Title: BZW2 (Basic leucine zipper and W2 domains 2), Canis lupus

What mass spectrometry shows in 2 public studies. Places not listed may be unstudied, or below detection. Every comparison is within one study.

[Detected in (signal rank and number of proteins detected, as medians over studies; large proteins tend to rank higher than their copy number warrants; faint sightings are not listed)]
SI-6 cells (Canis lupus familiaris with Influenza A virus) | #310 of 1300 (1 study)
MDCK cells (Canis lupus familiaris with Influenza A virus) | #310 of 1300 (1 study)
endothelial colony-forming cells | #1600 of 7200 (1 study)